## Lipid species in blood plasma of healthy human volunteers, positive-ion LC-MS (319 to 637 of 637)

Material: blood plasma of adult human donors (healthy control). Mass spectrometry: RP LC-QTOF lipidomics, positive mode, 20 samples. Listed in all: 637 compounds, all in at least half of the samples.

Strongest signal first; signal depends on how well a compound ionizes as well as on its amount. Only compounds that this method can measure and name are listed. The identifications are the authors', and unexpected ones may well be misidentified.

TG 14:0_14:1_18:1
DG 14:0_18:1
TG 14:0_16:1_16:1
PC O-40:7
PC O-16:1_22:5
TG 16:0_18:2_18:4
PC 16:0_24:4
TG 12:0_16:1_18:1
TG 20:4_16:1_16:1
LPC 20:3
TG 16:1_18:2_18:3
TG 16:2_18:2_18:2
TG 16:0_18:3_18:3
TG 16:0_16:0_17:0
TG 15:0_17:0_17:0
PC 18:0_22:4
TG 18:1_18:2_20:0
PC 18:0/22:5
TG 15:0_16:0_18:0
Cer 18:2;O2/24:0
PC 16:1/18:2
PC 20:3_20:4
TG 17:0_18:2_18:2
PC 16:0_18:3
Cer 18:1;O2/24:1
CE 20:4
PE 16:0_18:2
SM 18:2_23:0
SM 18:1_15:0
TG 17:1_18:0_18:2
PC 15:0_18:2
SM 18:1;O2/24:1
TG 14:2_18:2_18:2
TG 18:2_17:1_18:0
PC O-37:8
PE O-18:2_22:6 or PE P-18:1_22:6
TG 17:1_18:1_18:1
TG 18:0_18:1_20:4
DG 18:0_18:2
SM 19:1_22:1
PC 17:0_20:4
TG 18:0_16:1_10:0
TG 12:0_14:0_18:1
TG 14:0_14:0_16:1
TG 16:0_14:1_14:0
TG 16:0_10:0_18:1
TG 16:0_12:0_16:1
PC 17:0_18:1
PC 39:5
TG 17:0_18:1_18:2
TG 15:0_18:1_18:4
DG 16:0_20:3
TG 18:1_20:4_20:5
TG 22:6_18:2_16:0
TG 18:2_18:2_22:6
TG 12:0_15:0_18:1
PC O-33:6
PC 14:0_18:2
TG 18:2_22:5_16:1
LPC 22:6
TG 14:0_15:0_16:1
PC 15:0_18:1
PC O-40:6
PC O-18:1_16:0;3O
DG 16:0_18:2
TG 17:0_14:0_17:0
TG 17:1_18:1_18:3
PC 37:3
TG 18:3_18:3_18:1
TG 22:6_16:1_18:1
SM 18:1_23:0
TG 16:0_20:4_20:4
PE 16:0_20:5
TG 18:0_12:0_18:0
TG 16:0_16:0_16:0
PC 19:0_18:2
TG 15:0_16:0_17:0
TG 18:1_18:1_22:4
PE O-20:1_22:5 or PE P-20:0_22:5
TG 18:1_18:2_22:4
Cer 18:1;O2/22:0
LPC 16:1
TG 16:0_14:0_18:0
Cer 18:1;O2/23:0
TG 16:0_12:0_16:0
TG 15:0_15:0_18:0
PE P-16:0_20:5 or PE O-16:1_20:5
TG 18:1_18:2_22:3
TG 18:2_18:2_18:3
TG 14:0_14:0_16:0
TG 10:0_16:0_18:2
TG 18:2_18:2_20:5
TG 18:0_18:1_22:6
TG 10:0_18:1_18:2
TG 14:0_18:1_18:4
CAR 2:0
PI 18:0_20:4
LPC 18:3
TG 18:1_18:1_20:2
TG 16:0_15:0_15:0
TG 14:0_16:0_16:0
PC 16:0_14:0
TG 18:2_20:0_18:2
TG 14:0_14:0_18:0
DG 16:1_18:1
TG 16:0_17:0_13:0
TG 18:1_20:1_18:2
TG 16:0_17:0_17:0
TG 16:0_16:0_18:0
TG 14:0_12:0_18:0
TG 15:0_18:2_20:4
DG 18:1_18:1
DG 16:0_18:1
SM 18:0_20:0
TG 12:0_14:0_18:2
TG 16:0_18:1_8:0
TG 14:0_18:0_18:0
PC O-39:10
TG 17:2_18:2_18:2
TG 10:0_14:0_18:1
PC O-22:2_20:4
TG 12:0_16:1_16:1
TG 22:5_18:1_18:1
TG 12:0_14:0_16:0
PC O-32:1
TG 10:0_16:0_16:0
TG 18:1_18:2_8:0
TG 10:0_14:0_18:0
PC O-37:5
PC O-37:9
PC 15:0_20:4
TG 14:0_14:0_14:0
TG 16:1_18:3_20:4
PC O-41:10
TG 18:1_18:3_18:1
LPC 17:0
Cer 18:1;O2/26:1
TG 16:0_18:3_20:5
PC 18:0/22:6
LPE 22:5
Cer 18:1;O2/25:1
PC 19:0_18:1
TG 16:0_16:0_18:4
TG 12:0_12:0_18:0
TG 16:1_16:1_18:3
LPC 14:0
TG 14:0_18:2_18:3
TG 16:0_17:0_18:0
PE O-40:9
PC 40:3
TG 18:0_18:0_18:1
TG 16:0_16:0_19:0
HexCer 18:1;O2/16:0
Cer 19:1;O2/24:0
PC O-42:7
TG 15:0_18:0_18:0
Cer 18:1;O2/25:0
PC O-22:0_20:4
TG 18:1_16:0_20:0
PC 18:0_18:2;3O
TG 18:2_20:3_20:0
CE 20:3
PC 18:2_18:3
TG 16:0_18:0_20:1
SM 18:2_18:1
PC 14:0_20:4
PC O-44:4
TG 12:0_17:0_18:0
DG 18:1_18:3
TG 18:1_20:0_16:0
SM 18:2_18:0
PC 16:1_22:6
PC 16:1_20:4
SM 19:1_16:0
SM 18:1_17:0
PC 18:1_22:5
TG 16:0_18:2_8:0
PC 16:0_16:1;O3
TG 16:1_18:1_8:0
DG 18:2_18:2
PC O-18:1_20:4
Cer 18:2;O2/22:0
PS 16:0_18:0
PC 20:4_20:4
Cer 18:1;O2/22:1
TG 12:0_12:0_16:0
Cer 18:1;O2/23:1
PC 35:3
CE 16:0
SM 18:0_13:0
TG 10:0_14:0_16:0
PC 17:0_22:6
TG 18:3_20:3_20:5
TG 16:0_16:0_8:0
LPC 20:5
PC 15:0_20:3
LPE 18:2
PC O-24:2_20:4
TG 12:0_14:0_14:0
Cer 18:1;O2/16:0
PC 39:6
PC 31:1
LPC 20:2
PC 17:0_20:6
PC 39:2
SM 18:2_22:1
PC 20:0_20:2
TG 16:0_16:0_20:0
Cer 18:2;O2/23:0
SM 18:2_14:0
DG 18:1_20:4
DG 16:0_22:5
PS 18:1_21:2
Cer 18:1;O2/20:0
LPC O-16:1
TG 10:0_12:0_18:1
TG 12:0_14:0_14:1
LPC O-16:0
PC 15:0_16:0
TG 16:0_18:0_18:0
SM 18:2_20:1
PI 18:0_18:2
LPC O-18:1
PE 40:9
PS 18:2_21:2
TG 10:0_14:0_14:0
PC 16:1_14:0
TG 18:0_18:1_22:5
TG 12:0_10:0_14:0
CE 22:6
Cer 18:0;O2/22:0
TG 10:0_12:0_16:0
PC 14:0_22:6
PC O-24:1_22:6
PC 15:0_22:5
TG 10:0_18:0_8:0
PC O-46:8
PI 16:0_18:1
DG 18:0_20:4
SM 18:1_25:0
TG 16:0_10:0_10:0
CE 18:3
LPC 15:0
TG 16:0_8:0_12:0
PC O-41:11
PC O-43:2
SM 18:0_24:1
DG 16:0_20:4
TG 18:0_18:0_18:0
PC O-39:9
Cer 20:1;O2/24:0
PC 42:10
PC O-38:6
Cer 18:1;O2/18:0
PC 16:1_16:0;3O
TG 16:0_18:0_20:0
LPC 20:1
MG 20:2
SM 18:0_14:0
SM 34:0;O3
CE 20:5
CAR 16:0
SM 34:1;O3
CAR 14:1
PC O-47:12
DG 18:1_20:3
SM 18:1;O2/18:0
PC 18:2_20:5
PC O-30:0
PI 18:0_22:6
PC 42:8
TG 18:1_18:1_22:5
SM 18:1_12:0
PI 18:0_20:3
PS 38:1
PS 20:0_20:4
CAR 10:1
MG 20:3
LPI 18:1
PI 18:1_18:1
PI 16:0_20:4
LPC 22:4
LPE 18:0
LPC 22:5
PI 16:0_22:5
SM 16:0_26:4
CAR 8:0
PI 18:1_20:4
PI 16:0_20:3
PI 16:0_18:2
CAR 12:1
PS 22:0_18:2
PI 18:1_18:2
LPE 16:0
CAR 16:1
Cer 18:0;O2/25:0
PI 32:0
CE 16:1
PS 21:2_20:4
MG 18:2
PI 18:0_22:5
LPI 20:3
CE 22:4
PI 16:0_22:6
NAE 14:0
Cer 18:0;O2/16:0
PS 40:5
CAR 11:0
CAR 11:1
MG 16:4
PS 40:6
PS 38:3
CAR 8:1
CAR 9:0
CAR 12:0
CAR 14:2
NAE 16:0
PS 40:3
LPI 20:4